Hypotaurine (entries 1 to 185 of 371)

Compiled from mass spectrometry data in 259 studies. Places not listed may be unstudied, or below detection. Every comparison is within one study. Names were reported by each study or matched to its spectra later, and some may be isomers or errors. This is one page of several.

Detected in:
- liver (Mus musculus) | 24 studies
- blood plasma (Homo sapiens) | 20 studies
- blood serum (Mus musculus) | 15 studies
- blood plasma (Mus musculus) | 14 studies
- heart (Mus musculus) | 10 studies
- kidney (Mus musculus) | 8 studies
- cecal contents (Mus musculus) | 7 studies
- blood serum (Homo sapiens) | 6 studies
- K562 cells (Homo sapiens) | 6 studies
- lung (Mus musculus) | 6 studies
- urine (Homo sapiens) | 5 studies
- gastrocnemius muscle (Mus musculus) | 5 studies
- liver (Homo sapiens) | 4 studies
- skeletal muscle (Mus musculus) | 4 studies
- hippocampus (Mus musculus) | 4 studies
- liver (Rattus norvegicus) | 4 studies
- cerebrospinal fluid (Mus musculus) | 3 studies
- cecum (Mus musculus) | 3 studies
- bone marrow-derived macrophages (Mus musculus) | 3 studies
- hippocampus (Rattus norvegicus) | 3 studies
- heart (Rattus norvegicus) | 3 studies
- blood plasma (Rattus norvegicus) | 3 studies
- skeletal muscle (Bos taurus) | 2 studies
- L1 larva (Caenorhabditis elegans) | 2 studies
- larva (Danio rerio) | 2 studies
- platelets (Homo sapiens) | 2 studies
- A549 cells (Homo sapiens) | 2 studies
- cerebellum (Homo sapiens) | 2 studies
- feces (Homo sapiens) | 2 studies
- HEK293 cells (Homo sapiens) | 2 studies
- HEK293T cells (Homo sapiens) | 2 studies
- feces (Mus musculus) | 2 studies
- CD8+ T cells (Mus musculus) | 2 studies
- small intestine contents (Mus musculus) | 2 studies
- urine (Mus musculus) | 2 studies
- CD4+ T cells (Mus musculus) | 2 studies
- colon (Mus musculus) | 2 studies
- spleen (Mus musculus) | 2 studies
- retina (Mus musculus) | 2 studies
- cortex (Mus musculus) | 2 studies
- colon contents (Mus musculus) | 2 studies
- frontal cortex (Mus musculus) | 2 studies
- right ventricle (Rattus norvegicus) | 2 studies
- lung (Rattus norvegicus) | 2 studies
- sea ice (microbial community) | 2 studies
- inflorescence (Arabidopsis thaliana) | 1 study
- leaf (Arabidopsis thaliana) | 1 study
- root (Arabidopsis thaliana) | 1 study
- whole animal (Caenorhabditis elegans) | 1 study
- cultured cells (Candida albicans) | 1 study
- biceps femoris muscle (Canis lupus familiaris) | 1 study
- long digital extensor muscle (Canis lupus familiaris) | 1 study
- MDCK cells (Canis lupus familiaris) | 1 study
- edible part (Capsicum annuum) | 1 study
- brain (Danio rerio) | 1 study
- eye (Danio rerio) | 1 study
- fin (Danio rerio) | 1 study
- heart (Danio rerio) | 1 study
- intestine (Danio rerio) | 1 study
- liver (Danio rerio) | 1 study
- muscle (Danio rerio) | 1 study
- blood serum (Danio rerio) | 1 study
- latex (Hevea brasiliensis) | 1 study
- pancreas (Homo sapiens) | 1 study
- scalp (Homo sapiens) | 1 study
- HT-29 cells (Homo sapiens) | 1 study
- blood serum (Homo sapiens with Plasmodium falciparum) | 1 study
- fibroblasts (Homo sapiens) | 1 study
- OVCAR-8 cells (Homo sapiens) | 1 study
- NCI/ADR-RES cells (Homo sapiens) | 1 study
- cerebrospinal fluid (Homo sapiens) | 1 study
- 8988T cells (Homo sapiens) | 1 study
- saliva (Homo sapiens) | 1 study
- HK-2 cells (Homo sapiens) | 1 study
- 786-O cells (Homo sapiens) | 1 study
- 786-M1A cells (Homo sapiens) | 1 study
- 786-M2A cells (Homo sapiens) | 1 study
- HOG cells (Homo sapiens) | 1 study
- brain organoids (Homo sapiens) | 1 study
- midbrain organoids (Homo sapiens) | 1 study
- blood (Homo sapiens) | 1 study
- neutrophils (Homo sapiens) | 1 study
- thyroid (Homo sapiens) | 1 study
- fallopian tube epithelial cells (Homo sapiens) | 1 study
- ovarian cancer cells (Homo sapiens) | 1 study
- BIN-67 cells (Homo sapiens) | 1 study
- UOK262 cells (Homo sapiens) | 1 study
- left ventricle (Homo sapiens) | 1 study
- A549 cells (Homo sapiens with Rickettsia parkeri) | 1 study
- inferior temporal gyrus (Homo sapiens) | 1 study
- prostate tumor xenograft (Homo sapiens with Mus musculus) | 1 study
- colorectal cancer cells (Homo sapiens) | 1 study
- esophagus (Homo sapiens) | 1 study
- rectal tumor (Homo sapiens) | 1 study
- red blood cells (Homo sapiens) | 1 study
- KURAMOCHI cells (Homo sapiens) | 1 study
- primary tumor (Homo sapiens) | 1 study
- metastatic tumor (Homo sapiens) | 1 study
- JHOC-5 cells (Homo sapiens) | 1 study
- skin-derived cells (Homo sapiens) | 1 study
- U2OS cells (Homo sapiens) | 1 study
- pulmonary artery smooth muscle cells (Homo sapiens) | 1 study
- MDA-MB-453 cells (Homo sapiens) | 1 study
- lymphoblastoid cells (Homo sapiens) | 1 study
- lung tumor (Homo sapiens) | 1 study
- T cells (Homo sapiens) | 1 study
- CAR-T cells (Homo sapiens) | 1 study
- SEM cells (Homo sapiens) | 1 study
- natural killer cells (Homo sapiens) | 1 study
- IMR-90 cells (Homo sapiens) | 1 study
- H1299 cells (Homo sapiens) | 1 study
- clear cell renal cell carcinoma (Homo sapiens) | 1 study
- kidney (Homo sapiens) | 1 study
- cerebral cortex (Homo sapiens) | 1 study
- lymphoblastoid cell lines (Homo sapiens) | 1 study
- neural progenitor cells (Homo sapiens) | 1 study
- iPSC-derived neural progenitor cells (Homo sapiens) | 1 study
- iPSC-derived forebrain excitatory neurons (Homo sapiens) | 1 study
- 143B cells (Homo sapiens) | 1 study
- 143B cells (Homo sapiens with Saccharomyces cerevisiae) | 1 study
- NALM-6 cells (Homo sapiens) | 1 study
- MDA-MB-231 cells (Homo sapiens) | 1 study
- PC-3 cells (Homo sapiens) | 1 study
- SEM cells from CNS (Homo sapiens) | 1 study
- glioma stem cells (Homo sapiens) | 1 study
- liver (Macaca fascicularis) | 1 study
- blood serum (Macaca fascicularis) | 1 study
- hepatic portal vein serum (Macaca fascicularis) | 1 study
- blood plasma (Macaca mulatta) | 1 study
- pupa (Megachile rotundata) | 1 study
- brain (Mesocricetus auratus) | 1 study
- bone marrow (Mus musculus) | 1 study
- hindbrain (Mus musculus) | 1 study
- feces (Mus musculus with Bacteroides acidifaciens) | 1 study
- feces (Mus musculus with Clostridia) | 1 study
- feces (Mus musculus with Escherichia coli) | 1 study
- heart left ventricle (Mus musculus) | 1 study
- cecal contents (Mus musculus with Clostridioides difficile) | 1 study
- tumor interstitial fluid (Mus musculus) | 1 study
- kidney cortex (Mus musculus) | 1 study
- soft tissue sarcoma (Mus musculus) | 1 study
- urine (Mus musculus with Bacteroides thetaiotaomicron with Collinsella aerofaciens with Eubacterium rectale with Parabacteroides distasonis with Edwardsiella tarda) | 1 study
- urine (Mus musculus with Bacteroides thetaiotaomicron with Collinsella aerofaciens with Eubacterium rectale with Parabacteroides distasonis with Edwardsiella tarda with Clostridium sporogenes) | 1 study
- cecal contents (Mus musculus with Citrobacter portucalensis) | 1 study
- blood serum (Mus musculus with Bacteroides thetaiotaomicron with Collinsella aerofaciens with Eubacterium rectale with Parabacteroides distasonis with Edwardsiella tarda) | 1 study
- blood serum (Mus musculus with Anaerostipes sp.) | 1 study
- blood serum (Mus musculus with Citrobacter portucalensis) | 1 study
- urine (Mus musculus with Bacteroides thetaiotaomicron) | 1 study
- urine (Mus musculus with Clostridium sporogenes) | 1 study
- blood plasma (Mus musculus with Plasmodium chabaudi) | 1 study
- podocytes (Mus musculus) | 1 study
- hypothalamus (Mus musculus) | 1 study
- medulla (Mus musculus) | 1 study
- midbrain (Mus musculus) | 1 study
- olfactory bulb (Mus musculus) | 1 study
- pons (Mus musculus) | 1 study
- thalamus (Mus musculus) | 1 study
- basal ganglia (Mus musculus) | 1 study
- brown adipose tissue (Mus musculus) | 1 study
- duodenum (Mus musculus) | 1 study
- skeletal muscle (tibialis anterior) (Mus musculus) | 1 study
- skeletal muscle (upper arm) (Mus musculus) | 1 study
- 4T1 cells (Mus musculus) | 1 study
- cecum (Mus musculus with Escherichia coli) | 1 study
- tumor-infiltrating neutrophils (Mus musculus) | 1 study
- intestinal epithelial cells (Mus musculus) | 1 study
- Fh1fl/fl cells (Mus musculus) | 1 study
- Fh1-/- cells (Mus musculus) | 1 study
- kidney epithelial cells (Mus musculus) | 1 study
- heart ventricle (Mus musculus) | 1 study
- subcutaneous adipose tissue (Mus musculus) | 1 study
- mesenchymal stem cells (Mus musculus) | 1 study
- spleen B cells (Mus musculus) | 1 study
- hypothalamus neurons (Mus musculus) | 1 study
- microglia (Mus musculus) | 1 study
- large intestine contents (Mus musculus) | 1 study
- large intestine contents (Mus musculus with Eggerthella lenta) | 1 study
- small intestine contents (Mus musculus with Eggerthella lenta) | 1 study
- dorsal vagal complex (Mus musculus) | 1 study
- choroid plexus (Mus musculus) | 1 study
- cultured kidney cells (Mus musculus) | 1 study
- fetal brain (Mus musculus) | 1 study
- fetal heart (Mus musculus) | 1 study
- fetal liver (Mus musculus) | 1 study
- placenta (Mus musculus) | 1 study